# BP1747 DUF937 domain-containing protein in Bordetella pertussis

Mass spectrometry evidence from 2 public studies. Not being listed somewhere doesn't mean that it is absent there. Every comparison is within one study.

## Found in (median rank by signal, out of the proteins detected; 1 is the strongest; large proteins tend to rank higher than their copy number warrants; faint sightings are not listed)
• cultured cells  rank 530 of 1400 (1 study)

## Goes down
• hfq deletion vs wild type, both in iron-replete medium, in Bordetella pertussis Tohama I cultured in Steiner-Scholte medium: quantified only in WT iron-replete (n=4)
• iron-depleted vs iron-replete medium, wild type, in Bordetella pertussis Tohama I cultured in Steiner-Scholte medium: quantified only in WT iron-replete (n=4)